N-Lauroylglycine

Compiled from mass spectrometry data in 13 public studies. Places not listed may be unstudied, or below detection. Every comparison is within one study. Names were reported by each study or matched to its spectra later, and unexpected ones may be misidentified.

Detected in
• blood plasma (Homo sapiens): 3 studies
• feces (Homo sapiens): 2 studies
• blood serum (Homo sapiens): 1 study
• thyroid (Homo sapiens): 1 study
• vitreous humor (Homo sapiens): 1 study
• feces (Mus musculus): 1 study
• blood plasma (Mus musculus): 1 study
• portal vein plasma (Mus musculus): 1 study
• cecal contents (Mus musculus): 1 study
• blood plasma (Rattus norvegicus): 1 study
• hippocampus (Rattus norvegicus): 1 study
• cortex (Rattus norvegicus): 1 study
• hypothalamus (Rattus norvegicus): 1 study
• gastrocnemius muscle (Rattus norvegicus): 1 study
• skeletal muscle (vastus lateralis) (Rattus norvegicus): 1 study
• heart (Rattus norvegicus): 1 study
• kidney (Rattus norvegicus): 1 study
• adrenal gland (Rattus norvegicus): 1 study
• colon (Rattus norvegicus): 1 study
• spleen (Rattus norvegicus): 1 study
• ovary (Rattus norvegicus): 1 study
• lung (Rattus norvegicus): 1 study
• small intestine (Rattus norvegicus): 1 study
• liver (Rattus norvegicus): 1 study
• brown adipose tissue (Rattus norvegicus): 1 study
• white adipose tissue (Rattus norvegicus): 1 study
• vena cava (Rattus norvegicus): 1 study
• cultured cells (Trypanosoma brucei brucei): 1 study
• feces (microbial community with Homo sapiens): 1 study

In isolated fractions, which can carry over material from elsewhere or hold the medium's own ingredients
• HT-29 cells, culture medium (Homo sapiens): 1 study
• Caco-2 cells, culture medium (Homo sapiens): 1 study

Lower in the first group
• feces of infants and young children; age 24 months vs birth: 4× (n=40)